Oryctolagus cuniculus Proteasome 26S subunit, non-ATPase 3 (PSMD3) [G1TP15]

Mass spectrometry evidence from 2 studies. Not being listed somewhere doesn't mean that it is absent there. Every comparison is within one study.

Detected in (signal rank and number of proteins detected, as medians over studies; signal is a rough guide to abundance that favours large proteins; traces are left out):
- heart left ventricle	rank 600 of 4300 (1 study)
- liver (Oryctolagus cuniculus with Rabbit haemorrhagic disease virus)	rank 660 of 1200 (1 study)
- liver	rank 720 of 1100 (1 study)